Title: Chtop, Chromatin target of PRMT1 protein in Rattus norvegicus [Q498T2]

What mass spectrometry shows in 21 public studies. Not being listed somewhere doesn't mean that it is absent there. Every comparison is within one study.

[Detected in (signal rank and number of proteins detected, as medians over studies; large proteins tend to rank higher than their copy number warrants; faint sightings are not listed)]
* R28 cells [rank 560 of 4200 (1 study)]
* thymus [rank 1100 of 3800 (1 study)]
* testis [rank 1100 of 2900 (2 studies, 980 to 1300)]
* spleen [rank 1400 of 2600 (1 study)]
* brain [rank 1900 of 3900 (1 study)]
* INS-1E cells [rank 1500 of 2500 (1 study)]
* ovary [rank 1500 of 2400 (1 study)]
* PC12 cells [rank 1900 of 3600 (1 study)]
* nucleus accumbens [rank 2300 of 4600 (1 study)]
* cerebellum molecular layer [rank 2500 of 5100 (1 study)]
* cerebral cortex [rank 2300 of 3900 (1 study)]
* INS-1 832/13 cells [rank 2100 of 3200 (1 study)]
* INS-1 cells [rank 2600 of 5000 (1 study)]
* oligodendrocyte precursor cells [rank 2300 of 3400 (1 study)]
* medial amygdala [rank 2700 of 4500 (1 study)]
* liver [rank 2700 of 4100 (1 study)]
* cortical neurons [rank 2800 of 4700 (1 study)]
* cultured neuronal cells [rank 4400 of 6300 (1 study)]

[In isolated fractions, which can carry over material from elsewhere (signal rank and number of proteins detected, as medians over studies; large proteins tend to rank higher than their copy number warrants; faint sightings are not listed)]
* spermatids, manchette [rank 400 of 1700 (1 study)]

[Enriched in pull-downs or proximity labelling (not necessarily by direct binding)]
* pull-downs from primary rat cortical neuron cultures; Lys63-ubiquitin pull-down vs control pull-down: 7× (n=3)

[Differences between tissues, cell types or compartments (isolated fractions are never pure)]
* femoral bone tissue of rats; defect callus with scaffold vs contralateral bone, diabetic rats, 21 days: 2.3× higher (n=4)
* Rattus norvegicus; testis vs liver, both fresh frozen: 4.8× higher (n=4)